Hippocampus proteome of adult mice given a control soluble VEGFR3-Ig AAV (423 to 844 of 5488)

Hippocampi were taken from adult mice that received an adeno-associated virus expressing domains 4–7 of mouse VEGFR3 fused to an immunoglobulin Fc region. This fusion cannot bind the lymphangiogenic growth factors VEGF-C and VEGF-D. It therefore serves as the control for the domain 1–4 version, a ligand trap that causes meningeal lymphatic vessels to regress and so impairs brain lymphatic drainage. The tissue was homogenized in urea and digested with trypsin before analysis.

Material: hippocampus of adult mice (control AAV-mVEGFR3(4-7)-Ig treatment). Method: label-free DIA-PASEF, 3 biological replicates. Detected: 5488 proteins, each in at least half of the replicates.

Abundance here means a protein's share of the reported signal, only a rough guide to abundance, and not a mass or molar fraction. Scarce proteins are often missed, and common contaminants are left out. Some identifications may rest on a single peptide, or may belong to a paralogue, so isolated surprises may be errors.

| rank | gene | protein name | share (ppm) |
| --- | --- | --- | --- |
| 423 | Slc17a7 | Vesicular glutamate transporter 1 | 500 |
| 424 | Slc12a5 | Solute carrier family 12 member 5 | 500 |
| 425 | Aldh6a1 | Methylmalonate-semialdehyde/malonate-semialdehyde dehydrogenase [acylating], mitochondrial | 500 |
| 426 | Ywhaq | 14-3-3 protein theta | 500 |
| 427 | Nudt3 | Diphosphoinositol polyphosphate phosphohydrolase 1 | 500 |
| 428 | Apoe | Apolipoprotein E | 500 |
| 429 | Ndrg3 | Protein NDRG3 | 500 |
| 430 | Ntm | Neurotrimin | 500 |
| 431 | Sh3bgrl3 | SH3 domain-binding glutamic acid-rich-like protein 3 | 500 |
| 432 | Atp5mj | ATP synthase F(0) complex subunit j, mitochondrial | 490 |
| 433 | Hnrnpl | Heterogeneous nuclear ribonucleoprotein L | 490 |
| 434 | Palm | Paralemmin-1 | 490 |
| 435 | Abi1 | Abl interactor 1 | 490 |
| 436 | Hnrnpab | Heterogeneous nuclear ribonucleoprotein A/B | 490 |
| 437 | Prdx4 | Peroxiredoxin-4 | 490 |
| 438 | Sfpq | Splicing factor, proline- and glutamine-rich | 490 |
| 439 | Hspa2 | Heat shock-related 70 kDa protein 2 | 490 |
| 440 | Cct4 | T-complex protein 1 subunit delta | 480 |
| 441 | Arpc5l | Actin-related protein 2/3 complex subunit 5-like protein | 480 |
| 442 | Rab11b | Ras-related protein Rab-11B | 480 |
| 443 | Ank2 | Ankyrin-2 | 480 |
| 444 | Sirt2 | NAD-dependent protein deacetylase sirtuin-2 | 480 |
| 445 | Nptxr | Neuronal pentraxin receptor | 480 |
| 446 | Gprin1 | G protein-regulated inducer of neurite outgrowth 1 | 480 |
| 447 | Acaa2 | 3-ketoacyl-CoA thiolase, mitochondrial | 470 |
| 448 | Sars1 | Serine--tRNA ligase, cytoplasmic | 470 |
| 449 | Lgalsl | Galectin-related protein | 470 |
| 450 | Ak4 | Adenylate kinase 4, mitochondrial | 470 |
| 451 | Srm | Spermidine synthase | 470 |
| 452 | Nipsnap2 | Protein NipSnap homolog 2 | 470 |
| 453 | Nectin4 | Nectin-4 | 470 |
| 454 | Dctn2 | Dynactin subunit 2 | 470 |
| 455 | Mog | Myelin-oligodendrocyte glycoprotein | 470 |
| 456 | Psma7 | Proteasome subunit alpha type-7 | 460 |
| 457 | Bphl | Serine hydrolase BPHL | 460 |
| 458 | Ppp3cb | Serine/threonine-protein phosphatase 2B catalytic subunit beta isoform | 460 |
| 459 | Osbp2 | Oxysterol-binding protein 2 | 460 |
| 460 | Dpp6 | A-type potassium channel modulatory protein DPP6 | 460 |
| 461 | Psat1 | Phosphoserine aminotransferase | 460 |
| 462 | Hnrnpc | Heterogeneous nuclear ribonucleoproteins C1/C2 | 460 |
| 463 | Psma6 | Proteasome subunit alpha type-6 | 460 |
| 464 | Baiap2 | BAR/IMD domain-containing adapter protein 2 | 460 |
| 465 | Myl6 | Myosin light polypeptide 6 | 460 |
| 466 | Dnajc6 | Auxilin | 460 |
| 467 | Strn4 | Striatin-4 | 460 |
| 468 | Arpc5 | Actin-related protein 2/3 complex subunit 5 | 460 |
| 469 | Ldhc/Ldha/Ldhb | L-lactate dehydrogenase C chain | 460 |
| 470 | Stx1a | Syntaxin-1A | 460 |
| 471 | Hsph1 | Heat shock protein 105 kDa | 460 |
| 472 | Rps6 | Small ribosomal subunit protein eS6 | 450 |
| 473 | Atp2a2 | Sarcoplasmic/endoplasmic reticulum calcium ATPase 2 | 450 |
| 474 | Mtatp8 | ATP synthase F(0) complex subunit 8 | 450 |
| 475 | Gria1 | Glutamate receptor 1 | 450 |
| 476 | Cct2 | T-complex protein 1 subunit beta | 450 |
| 477 | Ndufa6 | NADH dehydrogenase [ubiquinone] 1 alpha subcomplex subunit 6 | 450 |
| 478 | Cadm3 | Cell adhesion molecule 3 | 450 |
| 479 | Get3 | ATPase GET3 | 440 |
| 480 | Hnrnph1 | Heterogeneous nuclear ribonucleoprotein H | 440 |
| 481 | Hprt1 | Hypoxanthine-guanine phosphoribosyltransferase | 440 |
| 482 | Rps12 | Small ribosomal subunit protein eS12 | 440 |
| 483 | Slc7a2 | Cationic amino acid transporter 2 | 440 |
| 484 | Dbnl | Drebrin-like protein | 440 |
| 485 | Atp6v1c1 | V-type proton ATPase subunit C 1 | 440 |
| 486 | Septin4 | Septin-4 | 440 |
| 487 | Cst3 | Cystatin-C | 440 |
| 488 | Epb41l3 | Band 4.1-like protein 3 | 440 |
| 489 | Cadm2 | Cell adhesion molecule 2 | 440 |
| 490 | Pafah1b1 | Platelet-activating factor acetylhydrolase IB subunit beta | 440 |
| 491 | Pfkm | ATP-dependent 6-phosphofructokinase, muscle type | 440 |
| 492 | Ndufa9 | NADH dehydrogenase [ubiquinone] 1 alpha subcomplex subunit 9, mitochondrial | 440 |
| 493 | Ufm1 | Ubiquitin-fold modifier 1 | 440 |
| 494 | Kctd12 | BTB/POZ domain-containing protein KCTD12 | 440 |
| 495 | Aak1 | AP2-associated protein kinase 1 | 440 |
| 496 | Calb2 | Calretinin | 430 |
| 497 | Sv2b | Synaptic vesicle glycoprotein 2B | 430 |
| 498 | Ndufb4 | NADH dehydrogenase [ubiquinone] 1 beta subcomplex subunit 4 | 430 |
| 499 | Opa1 | Dynamin-like GTPase OPA1, mitochondrial | 430 |
| 500 | Nrcam | Neuronal cell adhesion molecule | 430 |
| 501 | Cadps | Calcium-dependent secretion activator 1 | 430 |
| 502 | Tecpr1 | Tectonin beta-propeller repeat-containing protein 1 | 430 |
| 503 | Eipr1 | EARP and GARP complex-interacting protein 1 | 430 |
| 504 | Scamp1 | Secretory carrier-associated membrane protein 1 | 430 |
| 505 | Hspa1b/Hspa8/Hspa1a | Heat shock 70 kDa protein 1B | 430 |
| 506 | Ptk2b | Protein-tyrosine kinase 2-beta | 430 |
| 507 | Dynlrb1 | Dynein light chain roadblock-type 1 | 430 |
| 508 | Tcp1 | T-complex protein 1 subunit alpha | 430 |
| 509 | Dpysl5 | Dihydropyrimidinase-related protein 5 | 430 |
| 510 | Dlgap2 | Disks large-associated protein 2 | 430 |
| 511 | Myef2 | Myelin expression factor 2 | 420 |
| 512 | Strn | Striatin | 420 |
| 513 | Dlgap1 | Disks large-associated protein 1 | 420 |
| 514 | Bsn | Protein bassoon | 420 |
| 515 | Slc2a1 | Solute carrier family 2, facilitated glucose transporter member 1 | 420 |
| 516 | Pclo | Protein piccolo | 420 |
| 517 | Gria2 | Glutamate receptor 2 | 420 |
| 518 | Sh3glb2 | Endophilin-B2 | 420 |
| 519 | Aldh1l1 | Cytosolic 10-formyltetrahydrofolate dehydrogenase | 410 |
| 520 | Uqcr10 | Cytochrome b-c1 complex subunit 9 | 410 |
| 521 | Dlg2 | Disks large homolog 2 | 410 |
| 522 | Rps8 | Small ribosomal subunit protein eS8 | 410 |
| 523 | Hspa4l | Heat shock 70 kDa protein 4L | 410 |
| 524 | Psmc1 | 26S proteasome regulatory subunit 4 | 410 |
| 525 | Ranbp1 | Ran-specific GTPase-activating protein | 410 |
| 526 | Atp2b2 | Plasma membrane calcium-transporting ATPase 2 | 410 |
| 527 | Cyrib | CYFIP-related Rac1 interactor B | 400 |
| 528 | Smap1 | Stromal membrane-associated protein 1 | 400 |
| 529 | Abi2 | Abl interactor 2 | 400 |
| 530 | Psap | Prosaposin | 400 |
| 531 | Septin6 | Septin-6 | 400 |
| 532 | Kif2a | Kinesin-like protein KIF2A | 400 |
| 533 | Psmb6 | Proteasome subunit beta type-6 | 400 |
| 534 | Pgp | Glycerol-3-phosphate phosphatase | 400 |
| 535 | Arpc3 | Actin-related protein 2/3 complex subunit 3 | 400 |
| 536 | Atp6v1h | V-type proton ATPase subunit H | 400 |
| 537 | Slc8a2 | Sodium/calcium exchanger 2 | 400 |
| 538 | Tollip | Toll-interacting protein | 400 |
| 539 | Fabp5 | Fatty acid-binding protein 5 | 390 |
| 540 | Ermn | Ermin | 390 |
| 541 | Anxa7 | Annexin A7 | 390 |
| 542 | Atp5pb | ATP synthase peripheral stalk subunit b, mitochondrial | 390 |
| 543 | Ap2s1 | AP-2 complex subunit sigma | 390 |
| 544 | Iqsec1 | IQ motif and SEC7 domain-containing protein 1 | 390 |
| 545 | Napa | Alpha-soluble NSF attachment protein | 390 |
| 546 | Abracl | Costars family protein ABRACL | 390 |
| 547 | Ptges3 | Prostaglandin E synthase 3 | 390 |
| 548 | Rufy3 | Protein RUFY3 | 390 |
| 549 | Aldh7a1 | Alpha-aminoadipic semialdehyde dehydrogenase | 390 |
| 550 | Ctsb | Cathepsin B | 390 |
| 551 | Plpbp | Pyridoxal phosphate homeostasis protein | 390 |
| 552 | Septin2 | Septin-2 | 390 |
| 553 | Ndufs4 | NADH dehydrogenase [ubiquinone] iron-sulfur protein 4, mitochondrial | 390 |
| 554 | Scrn1 | Secernin-1 | 390 |
| 555 | Cotl1 | Coactosin-like protein | 380 |
| 556 | Ivd | Isovaleryl-CoA dehydrogenase, mitochondrial | 380 |
| 557 | Echs1 | Enoyl-CoA hydratase, mitochondrial | 380 |
| 558 | Pdxp | Chronophin | 380 |
| 559 | Phyhip | Phytanoyl-CoA hydroxylase-interacting protein | 380 |
| 560 | Fabp3 | Fatty acid-binding protein, heart | 380 |
| 561 | Fus | RNA-binding protein FUS | 380 |
| 562 | Csnk2a1 | Casein kinase II subunit alpha | 380 |
| 563 | Mtco2 | Cytochrome c oxidase subunit 2 | 380 |
| 564 | Purb | Transcriptional regulator protein Pur-beta | 380 |
| 565 | Sh3bgrl | Adapter Sh3bgrl | 380 |
| 566 | Fkbp2 | Peptidyl-prolyl cis-trans isomerase FKBP2 | 380 |
| 567 | Cand1 | Cullin-associated NEDD8-dissociated protein 1 | 370 |
| 568 | Map4 | Microtubule-associated protein 4 | 370 |
| 569 | Rpl31 | Large ribosomal subunit protein eL31 | 370 |
| 570 | Ap1b1 | AP-1 complex subunit beta-1 | 370 |
| 571 | Arfgap1 | ADP-ribosylation factor GTPase-activating protein 1 | 370 |
| 572 | Dync1li1 | Cytoplasmic dynein 1 light intermediate chain 1 | 370 |
| 573 | Dlg4 | Disks large homolog 4 | 370 |
| 574 | Rhob | Rho-related GTP-binding protein RhoB | 370 |
| 575 | Cyfip1 | Cytoplasmic FMR1-interacting protein 1 | 370 |
| 576 | Idh2 | Isocitrate dehydrogenase [NADP], mitochondrial | 370 |
| 577 | Rps18 | Small ribosomal subunit protein uS13 | 370 |
| 578 | Rpl4 | Large ribosomal subunit protein uL4 | 370 |
| 579 | Mapk3 | Mitogen-activated protein kinase 3 | 370 |
| 580 | Rogdi | Protein rogdi homolog | 370 |
| 581 | P4hb | Protein disulfide-isomerase | 370 |
| 582 | Tpd52l2 | Tumor protein D54 | 370 |
| 583 | Cpe | Carboxypeptidase E | 370 |
| 584 | Rpl22 | Large ribosomal subunit protein eL22 | 360 |
| 585 | Tpm1 | Tropomyosin alpha-1 chain | 360 |
| 586 | Pc | Pyruvate carboxylase, mitochondrial | 360 |
| 587 | Plcb1 | 1-phosphatidylinositol 4,5-bisphosphate phosphodiesterase beta-1 | 360 |
| 588 | Eef2 | Elongation factor 2 | 360 |
| 589 | Eif4a2 | Eukaryotic initiation factor 4A-II | 360 |
| 590 | Ctbp1 | C-terminal-binding protein 1 | 360 |
| 591 | Vps29 | Vacuolar protein sorting-associated protein 29 | 360 |
| 592 | Gsto1 | Glutathione S-transferase omega-1 | 360 |
| 593 | Anks1b | Ankyrin repeat and sterile alpha motif domain-containing protein 1B | 360 |
| 594 | Ddah1 | N(G),N(G)-dimethylarginine dimethylaminohydrolase 1 | 360 |
| 595 | Acadl | Long-chain specific acyl-CoA dehydrogenase, mitochondrial | 360 |
| 596 | Llgl1 | Lethal(2) giant larvae protein homolog 1 | 360 |
| 597 | Negr1 | Neuronal growth regulator 1 | 360 |
| 598 | Sgip1 | SH3-containing GRB2-like protein 3-interacting protein 1 | 360 |
| 599 | Pdpr | Pyruvate dehydrogenase phosphatase regulatory subunit, mitochondrial | 360 |
| 600 | Ezr | Ezrin | 360 |
| 601 | Tom1l2 | TOM1-like protein 2 | 360 |
| 602 | Hp1bp3 | Heterochromatin protein 1-binding protein 3 | 360 |
| 603 | Pcsk1n | ProSAAS | 360 |
| 604 | Mapre3 | Microtubule-associated protein RP/EB family member 3 | 350 |
| 605 | Clu | Clusterin | 350 |
| 606 | Pgm2l1 | Glucose 1,6-bisphosphate synthase | 350 |
| 607 | Ddx1 | ATP-dependent RNA helicase DDX1 | 350 |
| 608 | Atp1b2 | Sodium/potassium-transporting ATPase subunit beta-2 | 350 |
| 609 | Fasn | Fatty acid synthase | 350 |
| 610 | Pcbp2 | Poly(rC)-binding protein 2 | 350 |
| 611 | Rpl11 | Large ribosomal subunit protein uL5 | 350 |
| 612 | Snap91 | Clathrin coat assembly protein AP180 | 350 |
| 613 | Septin11 | Septin-11 | 350 |
| 614 | Pfkl | ATP-dependent 6-phosphofructokinase, liver type | 350 |
| 615 | Oat | Ornithine aminotransferase, mitochondrial | 350 |
| 616 | Pcp4 | Calmodulin regulator protein PCP4 | 350 |
| 617 | Wdr54 | WD repeat-containing protein 54 | 350 |
| 618 | Pgrmc1 | Membrane-associated progesterone receptor component 1 | 350 |
| 619 | Glod4 | Glyoxalase domain-containing protein 4 | 350 |
| 620 | Dctn1 | Dynactin subunit 1 | 350 |
| 621 | Rpl14 | Large ribosomal subunit protein eL14 | 350 |
| 622 | Atp5mk | ATP synthase F(0) complex subunit k, mitochondrial | 350 |
| 623 | Rps3 | Small ribosomal subunit protein uS3 | 350 |
| 624 | Mapre1 | Microtubule-associated protein RP/EB family member 1 | 350 |
| 625 | Slc6a6 | Sodium- and chloride-dependent taurine transporter | 340 |
| 626 | Actr2 | Actin-related protein 2 | 340 |
| 627 | Dnm1l | Dynamin-1-like protein | 340 |
| 628 | Actr3b | Actin-related protein 3B | 340 |
| 629 | Ppp1cb | Serine/threonine-protein phosphatase PP1-beta catalytic subunit | 340 |
| 630 | Dclk1 | Serine/threonine-protein kinase DCLK1 | 340 |
| 631 | Psma5 | Proteasome subunit alpha type-5 | 340 |
| 632 | Ndufc2 | NADH dehydrogenase [ubiquinone] 1 subunit C2 | 340 |
| 633 | Cab39 | Calcium-binding protein 39 | 340 |
| 634 | Coro2b | Coronin-2B | 340 |
| 635 | Cct7 | T-complex protein 1 subunit eta | 340 |
| 636 | Hsp90b1 | Endoplasmin | 340 |
| 637 | Pex5l | PEX5-related protein | 340 |
| 638 | Hnrnph2 | Heterogeneous nuclear ribonucleoprotein H2 | 340 |
| 639 | Psmb4 | Proteasome subunit beta type-4 | 340 |
| 640 | Agk | Acylglycerol kinase, mitochondrial | 340 |
| 641 | Rpl17 | Large ribosomal subunit protein uL22 | 340 |
| 642 | Arf6 | ADP-ribosylation factor 6 | 340 |
| 643 | Gpd1 | Glycerol-3-phosphate dehydrogenase [NAD(+)], cytoplasmic | 340 |
| 644 | Grhpr | Glyoxylate reductase/hydroxypyruvate reductase | 340 |
| 645 | Agap3 | Arf-GAP with GTPase, ANK repeat and PH domain-containing protein 3 | 340 |
| 646 | Rtn1 | Reticulon-1 | 330 |
| 647 | Atox1 | Copper transport protein ATOX1 | 330 |
| 648 | Adam11 | Disintegrin and metalloproteinase domain-containing protein 11 | 330 |
| 649 | Skp1 | S-phase kinase-associated protein 1 | 330 |
| 650 | Coro1c | Coronin-1C | 330 |
| 651 | Rps14 | Small ribosomal subunit protein uS11 | 330 |
| 652 | Vat1 | Synaptic vesicle membrane protein VAT-1 homolog | 330 |
| 653 | Camk2d | Calcium/calmodulin-dependent protein kinase type II subunit delta | 330 |
| 654 | Rpl13a | Large ribosomal subunit protein uL13 | 330 |
| 655 | Mrpl12 | Large ribosomal subunit protein bL12m | 330 |
| 656 | Rimbp2 | RIMS-binding protein 2 | 330 |
| 657 | Kcnab2 | Voltage-gated potassium channel subunit beta-2 | 330 |
| 658 | Srr | Serine racemase | 330 |
| 659 | Plpp3 | Phospholipid phosphatase 3 | 330 |
| 660 | Rpl6 | Large ribosomal subunit protein eL6 | 330 |
| 661 | Tubb6 | Tubulin beta-6 chain | 330 |
| 662 | Flot1 | Flotillin-1 | 330 |
| 663 | Epn1 | Epsin-1 | 330 |
| 664 | Septin3 | Neuronal-specific septin-3 | 330 |
| 665 | Ppp2r2a | Serine/threonine-protein phosphatase 2A 55 kDa regulatory subunit B alpha isoform | 330 |
| 666 | Rplp0 | Large ribosomal subunit protein uL10 | 330 |
| 667 | Ddx5 | Probable ATP-dependent RNA helicase DDX5 | 330 |
| 668 | Ppm1e | Protein phosphatase 1E | 320 |
| 669 | Srsf1 | Serine/arginine-rich splicing factor 1 | 320 |
| 670 | Rph3a | Rabphilin-3A | 320 |
| 671 | Cndp2 | Cytosolic non-specific dipeptidase | 320 |
| 672 | Cd81 | CD81 antigen | 320 |
| 673 | Rgs7 | Regulator of G-protein signaling 7 | 320 |
| 674 | Slc2a3 | Solute carrier family 2, facilitated glucose transporter member 3 | 320 |
| 675 | Gabarapl2 | Gamma-aminobutyric acid receptor-associated protein-like 2 | 320 |
| 676 | Ndufa7 | NADH dehydrogenase [ubiquinone] 1 alpha subcomplex subunit 7 | 320 |
| 677 | Mcf2l | Guanine nucleotide exchange factor DBS | 320 |
| 678 | Gmfb | Glia maturation factor beta | 320 |
| 679 | Psmd4 | 26S proteasome non-ATPase regulatory subunit 4 | 320 |
| 680 | Anxa3 | Annexin A3 | 320 |
| 681 | Dlg3 | Disks large homolog 3 | 320 |
| 682 | Actn1 | Alpha-actinin-1 | 320 |
| 683 | Lgi1 | Leucine-rich glioma-inactivated protein 1 | 320 |
| 684 | Mtch2 | Mitochondrial carrier homolog 2 | 320 |
| 685 | Vps35 | Vacuolar protein sorting-associated protein 35 | 320 |
| 686 | Shank1 | SH3 and multiple ankyrin repeat domains protein 1 | 310 |
| 687 | Sri | Sorcin | 310 |
| 688 | Kpnb1 | Importin subunit beta-1 | 310 |
| 689 | Ak5 | Adenylate kinase isoenzyme 5 | 310 |
| 690 | Pgm1 | Phosphoglucomutase-1 | 310 |
| 691 | Prxl2a | Peroxiredoxin-like 2A | 310 |
| 692 | Ndufb9 | NADH dehydrogenase [ubiquinone] 1 beta subcomplex subunit 9 | 310 |
| 693 | L1cam | Neural cell adhesion molecule L1 | 310 |
| 694 | Lmnb2 | Lamin-B2 | 310 |
| 695 | Rab14 | Ras-related protein Rab-14 | 310 |
| 696 | Cbr1 | Carbonyl reductase [NADPH] 1 | 310 |
| 697 | Sfxn5 | Sideroflexin-5 | 310 |
| 698 | Nptx1 | Neuronal pentraxin-1 | 310 |
| 699 | Slc7a14 | Solute carrier family 7 member 14 | 310 |
| 700 | Ddx6 | Probable ATP-dependent RNA helicase DDX6 | 310 |
| 701 | Kgd4 | Alpha-ketoglutarate dehydrogenase component 4 | 310 |
| 702 | Ndufa12 | NADH dehydrogenase [ubiquinone] 1 alpha subcomplex subunit 12 | 310 |
| 703 | Aldh9a1 | 4-trimethylaminobutyraldehyde dehydrogenase | 310 |
| 704 | Sh3bgrl2 | SH3 domain-binding glutamic acid-rich-like protein 2 | 310 |
| 705 | Lztfl1 | Leucine zipper transcription factor-like protein 1 | 300 |
| 706 | Apoo | MICOS complex subunit Mic26 | 300 |
| 707 | Rab6a | Ras-related protein Rab-6A | 300 |
| 708 | Atp1b3 | Sodium/potassium-transporting ATPase subunit beta-3 | 300 |
| 709 | Rala | Ras-related protein Ral-A | 300 |
| 710 | Prodh | Proline dehydrogenase 1, mitochondrial | 300 |
| 711 | Timm9 | Mitochondrial import inner membrane translocase subunit Tim9 | 300 |
| 712 | Map6d1 | MAP6 domain-containing protein 1 | 300 |
| 713 | Samm50 | Sorting and assembly machinery component 50 homolog | 300 |
| 714 | Slc6a17 | Sodium-dependent neutral amino acid transporter SLC6A17 | 300 |
| 715 | Naxe | NAD(P)H-hydrate epimerase | 300 |
| 716 | Nckap1 | Nck-associated protein 1 | 300 |
| 717 | Mtpn | Myotrophin | 300 |
| 718 | Kif5c | Kinesin heavy chain isoform 5C | 300 |
| 719 | Trim2 | Tripartite motif-containing protein 2 | 300 |
| 720 | Srsf7 | Serine/arginine-rich splicing factor 7 | 300 |
| 721 | Cend1 | Cell cycle exit and neuronal differentiation protein 1 | 300 |
| 722 | Cops4 | COP9 signalosome complex subunit 4 | 300 |
| 723 | Gja1 | Gap junction alpha-1 protein | 300 |
| 724 | Hadha | Trifunctional enzyme subunit alpha, mitochondrial | 300 |
| 725 | Sod1 | Superoxide dismutase [Cu-Zn] | 300 |
| 726 | Ndufb8 | NADH dehydrogenase [ubiquinone] 1 beta subcomplex subunit 8, mitochondrial | 300 |
| 727 | Ppp2ca | Serine/threonine-protein phosphatase 2A catalytic subunit alpha isoform | 290 |
| 728 | Bpnt1 | 3'(2'),5'-bisphosphate nucleotidase 1 | 290 |
| 729 | Lactb | Serine beta-lactamase-like protein LACTB, mitochondrial | 290 |
| 730 | Nt5c | 5'(3')-deoxyribonucleotidase, cytosolic type | 290 |
| 731 | Ppp1ca | Serine/threonine-protein phosphatase PP1-alpha catalytic subunit | 290 |
| 732 | Clasp2 | CLIP-associating protein 2 | 290 |
| 733 | Arl8b | ADP-ribosylation factor-like protein 8B | 290 |
| 734 | Slc6a1 | Sodium- and chloride-dependent GABA transporter 1 | 290 |
| 735 | Rock2 | Rho-associated protein kinase 2 | 290 |
| 736 | Itpa | Inosine triphosphate pyrophosphatase | 290 |
| 737 | Ndufab1 | Acyl carrier protein, mitochondrial | 290 |
| 738 | Hint2 | Adenosine 5'-monophosphoramidase HINT2 | 290 |
| 739 | Sgta | Small glutamine-rich tetratricopeptide repeat-containing protein alpha | 290 |
| 740 | Psmb5 | Proteasome subunit beta type-5 | 290 |
| 741 | Prkar2a | cAMP-dependent protein kinase type II-alpha regulatory subunit | 290 |
| 742 | Adk | Adenosine kinase | 290 |
| 743 | Septin9 | Septin-9 | 290 |
| 744 | Rab33b | Ras-related protein Rab-33B | 290 |
| 745 | Phyhipl | Phytanoyl-CoA hydroxylase-interacting protein-like | 290 |
| 746 | Sorbs2 | Sorbin and SH3 domain-containing protein 2 | 280 |
| 747 | Epb41l1 | Band 4.1-like protein 1 | 280 |
| 748 | Akr1b1 | Aldo-keto reductase family 1 member B1 | 280 |
| 749 | Lmna | Prelamin-A/C | 280 |
| 750 | Rab2a | Ras-related protein Rab-2A | 280 |
| 751 | Ppa1 | Inorganic pyrophosphatase | 280 |
| 752 | Acyp1 | Acylphosphatase-1 | 280 |
| 753 | Ubqln1 | Ubiquilin-1 | 280 |
| 754 | Hsd17b10 | 3-hydroxyacyl-CoA dehydrogenase type-2 | 280 |
| 755 | Anxa11 | Annexin A11 | 280 |
| 756 | Epb41l2 | Band 4.1-like protein 2 | 280 |
| 757 | Psip1 | PC4 and SFRS1-interacting protein | 280 |
| 758 | Erbin | Erbin | 280 |
| 759 | Arhgap1 | Rho GTPase-activating protein 1 | 280 |
| 760 | Git1 | ARF GTPase-activating protein GIT1 | 280 |
| 761 | Tln2 | Talin-2 | 280 |
| 762 | Vps26b | Vacuolar protein sorting-associated protein 26B | 280 |
| 763 | Atic | Bifunctional purine biosynthesis protein ATIC | 280 |
| 764 | Tmem65 | Transmembrane protein 65 | 280 |
| 765 | Shank2 | SH3 and multiple ankyrin repeat domains protein 2 | 280 |
| 766 | Bsg | Basigin | 280 |
| 767 | Sub1 | Activated RNA polymerase II transcriptional coactivator p15 | 280 |
| 768 | Wars1 | Tryptophan--tRNA ligase, cytoplasmic | 280 |
| 769 | Erc2 | ERC protein 2 | 270 |
| 770 | Tardbp | TAR DNA-binding protein 43 | 270 |
| 771 | Timm8a2/Timm8a1 | Putative mitochondrial import inner membrane translocase subunit Tim8 A-B | 270 |
| 772 | Prkar2b | cAMP-dependent protein kinase type II-beta regulatory subunit | 270 |
| 773 | Ptk2 | Focal adhesion kinase 1 | 270 |
| 774 | Dazap1 | DAZ-associated protein 1 | 270 |
| 775 | Wdr37 | WD repeat-containing protein 37 | 270 |
| 776 | Tmod2 | Tropomodulin-2 | 270 |
| 777 | Nsfl1c | NSFL1 cofactor p47 | 270 |
| 778 | Letm1 | Mitochondrial proton/calcium exchanger protein | 270 |
| 779 | Hepacam | Hepatic and glial cell adhesion molecule | 270 |
| 780 | Psma2 | Proteasome subunit alpha type-2 | 270 |
| 781 | Acp1 | Low molecular weight phosphotyrosine protein phosphatase | 270 |
| 782 | Hpcal4 | Hippocalcin-like protein 4 | 270 |
| 783 | Rpl21 | Large ribosomal subunit protein eL21 | 270 |
| 784 | Syncrip | Heterogeneous nuclear ribonucleoprotein Q | 270 |
| 785 | Gatd1 | Glutamine amidotransferase-like class 1 domain-containing protein 1 | 270 |
| 786 | Sv2c/Sv2b | Synaptic vesicle glycoprotein 2C | 270 |
| 787 | Ppm1h | Protein phosphatase 1H | 270 |
| 788 | Vcl | Vinculin | 270 |
| 789 | Khsrp | Far upstream element-binding protein 2 | 270 |
| 790 | Rpl13 | Large ribosomal subunit protein eL13 | 270 |
| 791 | Gna11 | Guanine nucleotide-binding protein subunit alpha-11 | 270 |
| 792 | Anxa4 | Annexin A4 | 270 |
| 793 | Lrrc7 | Leucine-rich repeat-containing protein 7 | 270 |
| 794 | Taldo1 | Transaldolase | 270 |
| 795 | Rpl27 | Large ribosomal subunit protein eL27 | 260 |
| 796 | Hnrnpa0 | Heterogeneous nuclear ribonucleoprotein A0 | 260 |
| 797 | Mecr | Enoyl-[acyl-carrier-protein] reductase, mitochondrial | 260 |
| 798 | Cnn3 | Calponin-3 | 260 |
| 799 | Borcs6 | BLOC-1-related complex subunit 6 | 260 |
| 800 | Rps3a | Small ribosomal subunit protein eS1 | 260 |
| 801 | Anp32a | Acidic leucine-rich nuclear phosphoprotein 32 family member A | 260 |
| 802 | Psmc6 | 26S proteasome regulatory subunit 10B | 260 |
| 803 | Actn4 | Alpha-actinin-4 | 260 |
| 804 | Numbl | Numb-like protein | 260 |
| 805 | Tpd52 | Tumor protein D52 | 260 |
| 806 | Crk | Adapter molecule crk | 260 |
| 807 | Eci1 | Enoyl-CoA delta isomerase 1, mitochondrial | 260 |
| 808 | Blmh | Bleomycin hydrolase | 260 |
| 809 | Esd | S-formylglutathione hydrolase | 260 |
| 810 | Carhsp1 | Calcium-regulated heat stable protein 1 | 260 |
| 811 | Tomm70 | Mitochondrial import receptor subunit TOM70 | 260 |
| 812 | Pnp | Purine nucleoside phosphorylase | 260 |
| 813 | Cox7c | Cytochrome c oxidase subunit 7C, mitochondrial | 260 |
| 814 | Psmc2 | 26S proteasome regulatory subunit 7 | 260 |
| 815 | Srcin1 | SRC kinase signaling inhibitor 1 | 260 |
| 816 | Mob4 | MOB-like protein phocein | 260 |
| 817 | Rap2b | Ras-related protein Rap-2b | 260 |
| 818 | Dlg1 | Disks large homolog 1 | 260 |
| 819 | Pld3 | 5'-3' exonuclease PLD3 | 260 |
| 820 | Erp29 | Endoplasmic reticulum resident protein 29 | 260 |
| 821 | Arhgef2 | Rho guanine nucleotide exchange factor 2 | 260 |
| 822 | Prkce | Protein kinase C epsilon type | 250 |
| 823 | Ndufs7 | NADH dehydrogenase [ubiquinone] iron-sulfur protein 7, mitochondrial | 250 |
| 824 | Rab3c | Ras-related protein Rab-3C | 250 |
| 825 | Nono | Non-POU domain-containing octamer-binding protein | 250 |
| 826 | Cyfip2 | Cytoplasmic FMR1-interacting protein 2 | 250 |
| 827 | Cntnap1 | Contactin-associated protein 1 | 250 |
| 828 | Prxl2b | Prostamide/prostaglandin F synthase | 250 |
| 829 | Rpl35 | Large ribosomal subunit protein uL29 | 250 |
| 830 | Cadm4 | Cell adhesion molecule 4 | 250 |
| 831 | Syngr1 | Synaptogyrin-1 | 250 |
| 832 | Decr1 | 2,4-dienoyl-CoA reductase [(3E)-enoyl-CoA-producing], mitochondrial | 250 |
| 833 | Fis1 | Mitochondrial fission 1 protein | 250 |
| 834 | Ube2v2 | Ubiquitin-conjugating enzyme E2 variant 2 | 250 |
| 835 | Ablim2 | Actin-binding LIM protein 2 | 250 |
| 836 | Arl6ip5 | PRA1 family protein 3 | 250 |
| 837 | Mpp2 | MAGUK p55 subfamily member 2 | 250 |
| 838 | Pfdn5 | Prefoldin subunit 5 | 250 |
| 839 | Ugp2 | UTP--glucose-1-phosphate uridylyltransferase | 250 |
| 840 | Rbm3 | RNA-binding protein 3 | 250 |
| 841 | Sfxn1 | Sideroflexin-1 | 250 |
| 842 | Cisd1 | CDGSH iron-sulfur domain-containing protein 1 | 250 |
| 843 | Ndufv3 | NADH dehydrogenase [ubiquinone] flavoprotein 3, mitochondrial | 250 |
| 844 | Clip2 | CAP-Gly domain-containing linker protein 2 | 250 |